# Os07g0570100 Os07g0570100 protein, Oryza sativa [A0A0P0X879]

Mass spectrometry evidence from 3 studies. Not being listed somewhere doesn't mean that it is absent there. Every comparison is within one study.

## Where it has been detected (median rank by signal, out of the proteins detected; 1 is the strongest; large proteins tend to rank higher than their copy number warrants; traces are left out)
leaf: no. 1700 of 7000 (2 studies, 1500 to 2000)
seedling: no. 2800 of 4200 (1 study)

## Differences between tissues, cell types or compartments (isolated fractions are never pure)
Oryza sativa; seed vs leaf: 7.8-fold lower (n=3)